Bacillus subtilis Protein-arginine kinase activator protein (mcsA)

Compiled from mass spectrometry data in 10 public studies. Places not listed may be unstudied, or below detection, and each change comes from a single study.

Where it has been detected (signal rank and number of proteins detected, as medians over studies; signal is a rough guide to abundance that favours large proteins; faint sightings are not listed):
- spores  no. 720 of 1500 (2 studies, 650 to 790)
- pellicle biofilm  no. 950 of 2500 (1 study)
- spores and germinating cells  no. 780 of 1500 (1 study)
- cultured cells  no. 960 of 1700 (5 studies, 660 to 1100)

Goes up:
- 75 g/L surfactin (10 min) vs untreated, in Bacillus subtilis strain 168 (KM0) cells grown in mineral salt medium: 3.1-fold (n=3)
- 3% ethanol (60 min) vs untreated, in Bacillus subtilis PY79 wild-type cells: 8.3-fold (n=3)
- 3% ethanol (60 min) vs untreated, in stressosome deletion strain, in Bacillus subtilis PY79 cells with clean deletion of rsbRA-rsbS and all other stressosome components: 10-fold (n=3)
- 3% ethanol (60 min) vs untreated, in rsbRA/rsbS stop-codon strain, in Bacillus subtilis PY79 cells with stop codons in rsbRA and rsbS and deletion of other stressosome components: 6.8-fold (n=3)
- 15 min at 54 °C vs before heat shock, wild type, in Bacillus subtilis cultures grown in LB medium at 37 °C: 15-fold (n=3)
- 30 min at 54 °C vs before heat shock, wild type, in Bacillus subtilis cultures grown in LB medium at 37 °C: 17-fold (n=3)
- 60 min at 54 °C vs before heat shock, wild type, in Bacillus subtilis cultures grown in LB medium at 37 °C: 12-fold (n=3)
- 15 min at 54 °C vs before heat shock, ymcA deletion, in Bacillus subtilis cultures grown in LB medium at 37 °C: 9.6-fold (n=3); this study has 2 more such comparisons
- transition phase vs late exponential phase, ymcA deletion, in Bacillus subtilis 168 cells grown in LB: 2.2-fold (n=4)
- transition phase vs late exponential phase, (p)ppGpp0 mutant, in Bacillus subtilis 168 cells grown in LB: 4.7-fold (n=4)
- transition phase vs late exponential phase, (p)ppGpp0 ymcA double mutant, in Bacillus subtilis 168 cells grown in LB: 3.9-fold (n=4)
- ymcA deletion vs wild type, late exponential phase, in Bacillus subtilis 168 cells grown in LB: 1.7-fold (n=4)

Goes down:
- 20 h vs 8 h of biofilm growth, in pellicle biofilm of Bacillus subtilis NCIB 3610: 3.6-fold (n=3)
- 32 h vs 8 h of biofilm growth, in pellicle biofilm of Bacillus subtilis NCIB 3610: 3.1-fold (n=3)